Title: 2,4-Hexadienoic acid

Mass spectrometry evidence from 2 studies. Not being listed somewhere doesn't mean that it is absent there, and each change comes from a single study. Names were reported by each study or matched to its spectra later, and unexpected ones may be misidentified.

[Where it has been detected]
feces (Homo sapiens)	1 study
liver (Macaca fascicularis)	1 study
blood serum (Macaca fascicularis)	1 study
hepatic portal vein serum (Macaca fascicularis)	1 study